# Etoposide-resistant WERI-ETOR versus parental WERI-RB1 human retinoblastoma cells (rows 1–279 of 1117)

WERI-ETOR was derived from the human retinoblastoma line WERI-RB1 by harvesting the cells that survived increasing doses of etoposide, a drug that traps topoisomerase II on DNA and causes double-strand breaks. Whole-cell proteomes of the resistant subclone and the parental line were compared by label-free data-independent (SWATH) mass spectrometry.

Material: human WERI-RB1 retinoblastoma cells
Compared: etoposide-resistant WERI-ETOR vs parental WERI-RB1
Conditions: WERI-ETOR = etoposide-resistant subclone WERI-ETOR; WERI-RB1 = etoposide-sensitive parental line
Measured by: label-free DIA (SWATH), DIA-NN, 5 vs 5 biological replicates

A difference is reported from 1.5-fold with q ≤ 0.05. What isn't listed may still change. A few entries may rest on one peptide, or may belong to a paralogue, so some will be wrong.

Of 4878 proteins compared, 518 were higher and 599 lower in “WERI-ETOR” than in “WERI-RB1”.

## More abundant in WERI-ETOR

| gene | protein | fold change | q |
| --- | --- | --- | --- |
| DHRS2 | Dehydrogenase/reductase SDR family member 2, mitochondrial | 13× | 3e-05 |
| S100A1 | Protein S100-A1 | 11× | 2e-07 |
| NTM | Neurotrimin | 6.2× | 3e-05 |
| TES | Testin | 5.3× | 6e-06 |
| KRT8 | Keratin, type II cytoskeletal 8 | 5.3× | 0.005 |
| SYPL1 | Synaptophysin-like protein 1 | 4.8× | 0.001 |
| EPPK1 | Epiplakin | 4.2× | 0.0008 |
| DIAPH1 | Protein diaphanous homolog 1 | 4.2× | 3e-07 |
| SEPTIN6 | Septin-6 | 4.2× | 0.0005 |
| TSPAN15 | Tetraspanin-15 | 4.1× | 0.009 |
| GNPDA1 | Glucosamine-6-phosphate deaminase 1 | 4.1× | 3e-07 |
| ENDOG | Endonuclease G, mitochondrial | 3.9× | 4e-05 |
| DHRS11 | Dehydrogenase/reductase SDR family member 11 | 3.9× | 0.0008 |
| LACTB | Serine beta-lactamase-like protein LACTB, mitochondrial | 3.8× | 0.002 |
| PLEC/EPPK1 | Plectin | 3.6× | 1e-05 |
| ARL15 | ADP-ribosylation factor-like protein 15 | 3.6× | 0.01 |
| IGF1R | Insulin-like growth factor 1 receptor | 3.6× | 0.0002 |
| SMIM20 | Small integral membrane protein 20 | 3.6× | 0.0005 |
| SYTL1 | Synaptotagmin-like protein 1 | 3.5× | 0.01 |
| CRLF3 | Cytokine receptor-like factor 3 | 3.5× | 0.002 |
| HMGA2 | High mobility group protein HMGI-C | 3.5× | 0.002 |
| RAP2C | Ras-related protein Rap-2c | 3.4× | 0.02 |
| AHNAK | Neuroblast differentiation-associated protein AHNAK | 3.4× | 0.0003 |
| AK4 | Adenylate kinase 4, mitochondrial | 3.3× | 0.0002 |
| SETD7 | Histone-lysine N-methyltransferase SETD7 | 3.3× | 0.004 |
| ANK1 | Ankyrin-1 | 3.3× | 0.03 |
| GMDS | GDP-mannose 4,6 dehydratase | 3.2× | 0.001 |
| KAT6A | Histone acetyltransferase KAT6A | 3.2× | 0.02 |
| IFT27 | Intraflagellar transport protein 27 homolog | 3.1× | 0.0005 |
| GCLM | Glutamate--cysteine ligase regulatory subunit | 3.1× | 6e-05 |
| CAT | Catalase | 3.1× | 0.0006 |
| LMAN2 | Vesicular integral-membrane protein VIP36 | 3.1× | 3e-05 |
| PDLIM3 | PDZ and LIM domain protein 3 | 3.1× | 0.0004 |
| UQCC3 | Ubiquinol-cytochrome-c reductase complex assembly factor 3 | 3× | 0.005 |
| KRT18 | Keratin, type I cytoskeletal 18 | 3× | 0.01 |
| STS | Steryl-sulfatase | 2.9× | 0.002 |
| NEFL | Neurofilament light polypeptide | 2.9× | 2e-05 |
| PNP | Purine nucleoside phosphorylase | 2.9× | 9e-05 |
| PDIA5 | Protein disulfide-isomerase A5 | 2.9× | 0.0002 |
| SPNS1 | Protein spinster homolog 1 | 2.9× | 0.0005 |
| HSPB1 | Heat shock protein beta-1 | 2.8× | 4e-05 |
| GNG8 | Guanine nucleotide-binding protein G(I)/G(S)/G(O) subunit gamma-8 | 2.8× | 0.004 |
| GNPDA2/GNPDA1 | Glucosamine-6-phosphate deaminase 2 | 2.8× | 6e-06 |
| CD63 | CD63 antigen | 2.8× | 0.0007 |
| LNPK | Endoplasmic reticulum junction formation protein lunapark | 2.8× | 6e-05 |
| KCT2 | Keratinocyte-associated transmembrane protein 2 | 2.8× | 0.004 |
| UQCR10 | Cytochrome b-c1 complex subunit 9 | 2.8× | 0.02 |
| PPL | Periplakin | 2.8× | 0.0002 |
| POMGNT2 | Protein O-linked-mannose beta-1,4-N-acetylglucosaminyltransferase 2 | 2.7× | 0.001 |
| IQGAP2 | Ras GTPase-activating-like protein IQGAP2 | 2.7× | 0.0004 |
| MCEE | Methylmalonyl-CoA epimerase, mitochondrial | 2.7× | 0.007 |
| RHOB | Rho-related GTP-binding protein RhoB | 2.7× | 0.03 |
| PHYHD1 | Phytanoyl-CoA dioxygenase domain-containing protein 1 | 2.7× | 0.0001 |
| EPHX1 | Epoxide hydrolase 1 | 2.7× | 0.01 |
| ATP1B3 | Sodium/potassium-transporting ATPase subunit beta-3 | 2.7× | 0.0002 |
| TGS1 | Trimethylguanosine synthase | 2.7× | 0.0001 |
| FAHD1 | Oxaloacetate tautomerase FAHD1, mitochondrial | 2.7× | 0.0002 |
| STK26 | Serine/threonine-protein kinase 26 | 2.7× | 4e-05 |
| GFER | FAD-linked sulfhydryl oxidase ALR | 2.7× | 0.002 |
| SRA1 | Steroid receptor RNA activator 1 | 2.6× | 0.0002 |
| FAHD2B/FAHD2A | Oxaloacetate tautomerase FAHD2B, mitochondrial | 2.6× | 0.0003 |
| NME3 | Nucleoside diphosphate kinase 3 | 2.6× | 0.0002 |
| SDF2L1 | Stromal cell-derived factor 2-like protein 1 | 2.6× | 0.002 |
| CBS | Cystathionine beta-synthase | 2.6× | 0.0003 |
| PRDX1 | Peroxiredoxin-1 | 2.6× | 1e-05 |
| TTC38 | Tetratricopeptide repeat protein 38 | 2.6× | 0.002 |
| PLD3 | 5'-3' exonuclease PLD3 | 2.5× | 0.01 |
| ERCC1 | DNA excision repair protein ERCC-1 | 2.5× | 0.02 |
| ERN1 | Serine/threonine-protein kinase/endoribonuclease IRE1 | 2.5× | 0.005 |
| GRN | Progranulin | 2.5× | 0.02 |
| PPIB | Peptidyl-prolyl cis-trans isomerase B | 2.5× | 4e-06 |
| ASS1 | Argininosuccinate synthase | 2.5× | 0.004 |
| CANX | Calnexin | 2.5× | 5e-05 |
| TMED1 | Transmembrane emp24 domain-containing protein 1 | 2.4× | 0.006 |
| CAMKMT | Calmodulin-lysine N-methyltransferase | 2.4× | 0.01 |
| PMM2 | Phosphomannomutase 2 | 2.4× | 0.001 |
| PDXDC1 | Pyridoxal-dependent decarboxylase domain-containing protein 1 | 2.4× | 9e-06 |
| GSTP1 | Glutathione S-transferase P | 2.4× | 0.0002 |
| HARS1/HARS2 | Histidine--tRNA ligase, cytoplasmic | 2.4× | 3e-05 |
| ACO1 | Cytoplasmic aconitate hydratase | 2.4× | 5e-05 |
| TSR3 | 18S rRNA aminocarboxypropyltransferase | 2.3× | 0.03 |
| HEXA | Beta-hexosaminidase subunit alpha | 2.3× | 0.0003 |
| APOBEC2 | C->U-editing enzyme APOBEC-2 | 2.3× | 0.005 |
| IKBIP | Inhibitor of nuclear factor kappa-B kinase-interacting protein | 2.3× | 0.02 |
| ANXA2/ANXA2P2 | Annexin A2 | 2.3× | 0.0002 |
| SLC35A4 | SLC35A4 upstream open reading frame protein | 2.3× | 0.0001 |
| POLR3E | DNA-directed RNA polymerase III subunit RPC5 | 2.3× | 0.005 |
| CPOX | Oxygen-dependent coproporphyrinogen-III oxidase, mitochondrial | 2.3× | 0.0005 |
| SHTN1 | Shootin-1 | 2.3× | 1e-05 |
| CPPED1 | Serine/threonine-protein phosphatase CPPED1 | 2.3× | 0.001 |
| WARS1 | Tryptophan--tRNA ligase, cytoplasmic | 2.3× | 0.001 |
| REXO2 | Oligoribonuclease, mitochondrial | 2.3× | 6e-05 |
| SPATS2L | SPATS2-like protein | 2.3× | 0.001 |
| SEC61G | Protein transport protein Sec61 subunit gamma | 2.3× | 0.01 |
| TMED9 | Transmembrane emp24 domain-containing protein 9 | 2.3× | 0.003 |
| SPPL2A | Signal peptide peptidase-like 2A | 2.3× | 0.01 |
| SELENBP1 | Methanethiol oxidase | 2.3× | 7e-05 |
| GCHFR | GTP cyclohydrolase 1 feedback regulatory protein | 2.3× | 0.002 |
| APRT | Adenine phosphoribosyltransferase | 2.3× | 7e-05 |
| FAM169A | Soluble lamin-associated protein of 75 kDa | 2.3× | 0.0006 |
| SLC27A3 | Long-chain fatty acid transport protein 3 | 2.3× | 0.001 |
| ABHD14B | Putative protein-lysine deacylase ABHD14B | 2.3× | 0.0003 |
| ARID3B | AT-rich interactive domain-containing protein 3B | 2.2× | 3e-05 |
| ARL6IP5 | PRA1 family protein 3 | 2.2× | 5e-05 |
| TMED5 | Transmembrane emp24 domain-containing protein 5 | 2.2× | 0.005 |
| ANKRD63 | Ankyrin repeat domain-containing protein 63 | 2.2× | 0.05 |

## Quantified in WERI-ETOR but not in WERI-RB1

| gene | protein name | replicates detected |
| --- | --- | --- |
| CAP2 | Adenylyl cyclase-associated protein 2 | 5/5 |
| CDKN2A/CDKN2B | Cyclin-dependent kinase inhibitor 2A | 5/5 |
| AKAIN1 | A-kinase anchor protein inhibitor 1 | 4/5 |
| PPP1R14C | Protein phosphatase 1 regulatory subunit 14C | 5/5 |
| RPL22L1 | Ribosomal protein eL22-like | 5/5 |
| PASD1 | Circadian clock protein PASD1 | 5/5 |
| NDFIP1 | NEDD4 family-interacting protein 1 | 5/5 |
| L1TD1 | LINE-1 type transposase domain-containing protein 1 | 5/5 |
| LIN28A | Protein lin-28 homolog A | 5/5 |
| NDRG4 | Protein NDRG4 | 5/5 |
| LRRC38 | Leucine-rich repeat-containing protein 38 | 5/5 |
| PLIN4 | Perilipin-4 | 4/5 |
| LRRTM2 | Leucine-rich repeat transmembrane neuronal protein 2 | 4/5 |
| DTWD2 | tRNA-uridine aminocarboxypropyltransferase 2 | 5/5 |
| PITX1 | Pituitary homeobox 1 | 5/5 |
| CDA | Cytidine deaminase | 5/5 |
| RAB27A | Ras-related protein Rab-27A | 4/5 |
| WASHC2A | WASH complex subunit 2A | 4/5 |
| SURF2 | Surfeit locus protein 2 | 5/5 |
| RBM47 | RNA-binding protein 47 | 5/5 |
| TEX2 | Testis-expressed protein 2 | 5/5 |
| NR3C1 | Glucocorticoid receptor | 5/5 |
| ARL1 | ADP-ribosylation factor-like protein 1 | 5/5 |
| ABAT | 4-aminobutyrate aminotransferase, mitochondrial | 4/5 |
| EGLN1 | Egl nine homolog 1 | 5/5 |
| METTL15 | 12S rRNA N(4)-cytidine methyltransferase METTL15 | 4/5 |
| EMX1/EMX2 | Homeobox protein EMX1 | 5/5 |
| TBC1D9B | TBC1 domain family member 9B | 5/5 |
| TST | Thiosulfate sulfurtransferase | 4/5 |
| S100A14 | Protein S100-A14 | 5/5 |
| SMPDL3B | Acid sphingomyelinase-like phosphodiesterase 3b | 4/5 |
| GOLGA1 | Golgin subfamily A member 1 | 5/5 |
| TMEM59 | Transmembrane protein 59 | 4/5 |
| NCKAP5 | Nck-associated protein 5 | 5/5 |
| SPRY4 | Protein sprouty homolog 4 | 5/5 |

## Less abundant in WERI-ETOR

| gene | name | fold change | q |
| --- | --- | --- | --- |
| MACROH2A2 | Core histone macro-H2A.2 | 13× | 8e-06 |
| RCVRN | Recoverin | 13× | 0.0001 |
| ACAA2 | 3-ketoacyl-CoA thiolase, mitochondrial | 12× | 4e-08 |
| BASP1 | Brain acid soluble protein 1 | 9.4× | 0.0001 |
| CRX | Cone-rod homeobox protein | 9.3× | 5e-05 |
| GNGT2 | Guanine nucleotide-binding protein G(I)/G(S)/G(O) subunit gamma-T2 | 8× | 6e-06 |
| ATP1B1 | Sodium/potassium-transporting ATPase subunit beta-1 | 7.9× | 5e-06 |
| SH3BGRL | Adapter SH3BGRL | 7.4× | 1e-05 |
| DPYSL3 | Dihydropyrimidinase-related protein 3 | 7.4× | 3e-06 |
| AMPH | Amphiphysin | 7.2× | 3e-06 |
| MAP2 | Microtubule-associated protein 2 | 6.9× | 4e-05 |
| ACBD7 | Acyl-CoA-binding domain-containing protein 7 | 6.8× | 5e-06 |
| GDAP1L1 | Ganglioside-induced differentiation-associated protein 1-like 1 | 6.8× | 2e-05 |
| LMOD1 | Leiomodin-1 | 6.1× | 4e-06 |
| GPC6 | Glypican-6 | 6.1× | 6e-06 |
| PLIN2 | Perilipin-2 | 5.9× | 4e-05 |
| GPC2 | Glypican-2 | 5.1× | 2e-05 |
| OCIAD2 | OCIA domain-containing protein 2 | 5× | 2e-07 |
| FKBP10 | Peptidyl-prolyl cis-trans isomerase FKBP10 | 5× | 0.0002 |
| GAP43 | Neuromodulin | 4.9× | 0.004 |
| PEX5L | PEX5-related protein | 4.8× | 0.001 |
| TOP2A | DNA topoisomerase 2-alpha | 4.8× | 4e-08 |
| CAMK2B/CAMK2A/CAMK2D | Calcium/calmodulin-dependent protein kinase type II subunit beta | 4.8× | 2e-06 |
| TOP2B/TOP2A | DNA topoisomerase 2-beta | 4.7× | 7e-08 |
| SERPINE2 | Glia-derived nexin | 4.7× | 0.0002 |
| GSN | Gelsolin | 4.5× | 1e-05 |
| CDK6 | Cyclin-dependent kinase 6 | 4.5× | 1e-05 |
| SV2A | Synaptic vesicle glycoprotein 2A | 4.4× | 8e-05 |
| ATP2B1 | Plasma membrane calcium-transporting ATPase 1 | 4.4× | 3e-07 |
| CALB1/CALB2 | Calbindin | 4.2× | 0.001 |
| JAM2 | Junctional adhesion molecule B | 4.1× | 0.006 |
| CAMK2D | Calcium/calmodulin-dependent protein kinase type II subunit delta | 4.1× | 4e-06 |
| MAFG | Transcription factor MafG | 4.1× | 0.0004 |
| CRMP1/DPYSL3/DPYS | Dihydropyrimidinase-related protein 1 | 4× | 6e-06 |
| CYTH1 | Cytohesin-1 | 4× | 7e-06 |
| CPLX1 | Complexin-1 | 4× | 0.001 |
| GNAT2 | Guanine nucleotide-binding protein G(t) subunit alpha-2 | 3.9× | 4e-06 |
| MEX3A | RNA-binding protein MEX3A | 3.9× | 1e-05 |
| CDH2 | Cadherin-2 | 3.9× | 6e-06 |
| DPYSL4 | Dihydropyrimidinase-related protein 4 | 3.9× | 6e-06 |
| ALPL | Alkaline phosphatase, tissue-nonspecific isozyme | 3.9× | 5e-05 |
| ACOT1/ACOT2 | Acyl-coenzyme A thioesterase 1 | 3.8× | 0.002 |
| GLCCI1 | Glucocorticoid-induced transcript 1 protein | 3.8× | 0.005 |
| HK2 | Hexokinase-2 | 3.8× | 6e-06 |
| LPCAT1 | Lysophosphatidylcholine acyltransferase 1 | 3.8× | 2e-05 |
| SIX3 | Homeobox protein SIX3 | 3.8× | 0.0003 |
| AKT1/AKT3 | RAC-alpha serine/threonine-protein kinase | 3.7× | 0.0002 |
| CKS1B | Cyclin-dependent kinases regulatory subunit 1 | 3.7× | 0.0003 |
| ATP8A2/ATP8A1 | Phospholipid-transporting ATPase IB | 3.7× | 0.001 |
| OLFM1 | Noelin | 3.7× | 0.001 |
| BDH2 | Dehydrogenase/reductase SDR family member 6 | 3.6× | 8e-05 |
| POGLUT2 | Protein O-glucosyltransferase 2 | 3.5× | 5e-05 |
| GLRX | Glutaredoxin-1 | 3.5× | 0.0002 |
| CASZ1 | Zinc finger protein castor homolog 1 | 3.5× | 8e-05 |
| RAX | Retinal homeobox protein Rx | 3.4× | 2e-05 |
| MGST3 | Glutathione S-transferase 3, mitochondrial | 3.4× | 0.006 |
| MPPED2/MPPED1 | Metallophosphoesterase MPPED2 | 3.4× | 0.003 |
| UCHL1 | Ubiquitin carboxyl-terminal hydrolase isozyme L1 | 3.4× | 0.002 |
| GMNN | Geminin | 3.4× | 0.04 |
| PRR36 | Proline-rich protein 36 | 3.4× | 0.001 |
| ATP2B3/ATP2B2/ATP2B4/… | Plasma membrane calcium-transporting ATPase 3 | 3.4× | 4e-05 |
| TUBB3 | Tubulin beta-3 chain | 3.3× | 2e-05 |
| ATP6V1G2 | V-type proton ATPase subunit G 2 | 3.3× | 0.007 |
| CORO1A | Coronin-1A | 3.3× | 5e-06 |
| ISOC1 | Isochorismatase domain-containing protein 1 | 3.3× | 7e-06 |
| RYBP | RING1 and YY1-binding protein | 3.2× | 1e-05 |
| ATP1B2 | Sodium/potassium-transporting ATPase subunit beta-2 | 3.2× | 0.0006 |
| DNMT3A | DNA (cytosine-5)-methyltransferase 3A | 3.1× | 4e-05 |
| EPB41 | Protein 4.1 | 3.1× | 4e-06 |
| MLH1 | DNA mismatch repair protein Mlh1 | 3.1× | 0.05 |
| GBE1 | 1,4-alpha-glucan-branching enzyme | 3.1× | 0.0002 |
| INA | Alpha-internexin | 3.1× | 7e-06 |
| TUSC3 | Dolichyl-diphosphooligosaccharide--protein glycosyltransferase subunit TUSC3 | 3.1× | 0.0006 |
| TLE3 | Transducin-like enhancer protein 3 | 3.1× | 4e-05 |
| ZMYM2 | Zinc finger MYM-type protein 2 | 3× | 5e-06 |
| ADD2 | Beta-adducin | 3× | 6e-06 |
| ZEB1 | Zinc finger E-box-binding homeobox 1 | 3× | 0.002 |
| RXRG | Retinoic acid receptor RXR-gamma | 2.9× | 0.0002 |
| ASAP1 | Arf-GAP with SH3 domain, ANK repeat and PH domain-containing protein 1 | 2.9× | 4e-05 |
| ANK2 | Ankyrin-2 | 2.9× | 0.0007 |
| DPYSL5 | Dihydropyrimidinase-related protein 5 | 2.9× | 2e-05 |
| SNCA | Alpha-synuclein | 2.9× | 0.002 |
| KIF4A | Chromosome-associated kinesin KIF4A | 2.8× | 3e-06 |
| GNG4 | Guanine nucleotide-binding protein G(I)/G(S)/G(O) subunit gamma-4 | 2.8× | 0.001 |
| HSD17B12 | Very-long-chain 3-oxoacyl-CoA reductase | 2.8× | 0.0002 |
| RAD18 | E3 ubiquitin-protein ligase RAD18 | 2.8× | 0.003 |
| PIMREG | Protein PIMREG | 2.8× | 0.001 |
| CMC1 | COX assembly mitochondrial protein homolog | 2.8× | 0.0006 |
| ATP2B4/ATP2B1 | Plasma membrane calcium-transporting ATPase 4 | 2.8× | 4e-05 |
| PLK1 | Serine/threonine-protein kinase PLK1 | 2.8× | 0.02 |
| CUEDC2 | CUE domain-containing protein 2 | 2.8× | 0.02 |
| PEG10 | Retrotransposon-derived protein PEG10 | 2.8× | 0.0001 |
| DDAH2 | Putative hydrolase DDAH2 | 2.8× | 2e-05 |
| TPP2 | Tripeptidyl-peptidase 2 | 2.8× | 6e-06 |
| SRGAP1/SRGAP2 | SLIT-ROBO Rho GTPase-activating protein 1 | 2.8× | 1e-05 |
| RAC3 | Ras-related C3 botulinum toxin substrate 3 | 2.7× | 0.0001 |
| CROCCP3/CROCC | Putative ciliary rootlet coiled-coil protein-like 2 protein | 2.7× | 6e-06 |
| UBE2C | Ubiquitin-conjugating enzyme E2 C | 2.7× | 0.006 |
| UBE2T | Ubiquitin-conjugating enzyme E2 T | 2.7× | 4e-05 |
| CENPC | Centromere protein C | 2.7× | 0.0004 |
| OSBPL8 | Oxysterol-binding protein-related protein 8 | 2.7× | 6e-05 |
| PPP2R1B | Serine/threonine-protein phosphatase 2A 65 kDa regulatory subunit A beta isoform | 2.7× | 2e-05 |
| ERCC5 | DNA excision repair protein ERCC-5 | 2.7× | 8e-05 |
| OCIAD1 | OCIA domain-containing protein 1 | 2.7× | 8e-05 |
| MKI67 | Proliferation marker protein Ki-67 | 2.6× | 0.0008 |
| NUSAP1 | Nucleolar and spindle-associated protein 1 | 2.6× | 0.005 |

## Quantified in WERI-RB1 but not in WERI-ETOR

| symbol | protein | replicates detected |
| --- | --- | --- |
| PPP4R4 | Serine/threonine-protein phosphatase 4 regulatory subunit 4 | 5/5 |
| HMGN5 | High mobility group nucleosome-binding domain-containing protein 5 | 5/5 |
| DACH1 | Dachshund homolog 1 | 5/5 |
| IMPG2 | Interphotoreceptor matrix proteoglycan 2 | 5/5 |
| CSPG4 | Chondroitin sulfate proteoglycan 4 | 5/5 |
| LBH | Protein LBH | 5/5 |
| MAB21L1/MAB21L2 | Putative nucleotidyltransferase MAB21L1 | 5/5 |
| RBM12B | RNA-binding protein 12B | 5/5 |
| ATXN7L3B | Ataxin-7-like protein 3B | 5/5 |
| RAI14 | Ankycorbin | 5/5 |
| H1-6 | Histone H1t | 5/5 |
| NOVA2/NOVA1 | RNA-binding protein Nova-2 | 5/5 |
| FAM241A | Uncharacterized protein FAM241A | 5/5 |
| WAC | WW domain-containing adapter protein with coiled-coil | 5/5 |
| SLC1A3 | Excitatory amino acid transporter 1 | 4/5 |
| OLAH | S-acyl fatty acid synthase thioesterase, medium chain | 5/5 |
| SATB2/SATB1 | DNA-binding protein SATB2 | 5/5 |
| ADGRL2 | Adhesion G protein-coupled receptor L2 | 4/5 |
| QRSL1 | Glutamyl-tRNA(Gln) amidotransferase subunit A, mitochondrial | 4/5 |
| INSM2 | Insulinoma-associated protein 2 | 5/5 |
| TMEM35A | Novel acetylcholine receptor chaperone | 5/5 |
| NEGR1 | Neuronal growth regulator 1 | 5/5 |
| TJP3 | Tight junction protein ZO-3 | 5/5 |
| SGCD | Delta-sarcoglycan | 4/5 |
| MDK | Midkine | 5/5 |
| ZNF22 | Zinc finger protein 22 | 5/5 |
| TBC1D1 | TBC1 domain family member 1 | 4/5 |
| LMO7 | LIM domain only protein 7 | 4/5 |
| FOXP2 | Forkhead box protein P2 | 5/5 |
| JAKMIP1 | Janus kinase and microtubule-interacting protein 1 | 4/5 |
| CTNNAL1 | Alpha-catulin | 4/5 |
| JCAD | Junctional cadherin 5-associated protein | 4/5 |

Both topoisomerase II alpha and beta, the targets of etoposide, are lower in the resistant subclone, a known route to resistance. Photoreceptor-lineage proteins such as recoverin and the cone-rod homeobox factor CRX, and several neuronal proteins (MAP2, GAP43, amphiphysin), are also lower. Keratin 8 is higher, and the stem-cell-associated LIN28A and L1TD1 are detected only in the resistant cells, pointing to a shift in differentiation state. Because WERI-ETOR is a single line selected over many passages, some differences may reflect drift during selection and not etoposide resistance itself.